# VIT_08s0007g03340 (Ribosomal protein) in Vitis vinifera

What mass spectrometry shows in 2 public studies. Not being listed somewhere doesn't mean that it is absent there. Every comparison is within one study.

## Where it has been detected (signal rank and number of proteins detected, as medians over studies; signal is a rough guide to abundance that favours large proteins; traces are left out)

  leaf petiole (Vitis vinifera with Grapevine red blotch virus) [#850 of 4000 (1 study)]
  berry skin [#440 of 1000 (1 study)]
  leaf petiole [#1100 of 3900 (1 study)]
  berry skin (Vitis vinifera with Vitis berlandieri with Vitis riparia) [#610 of 1000 (1 study)]
  leaf [#1900 of 2900 (1 study)]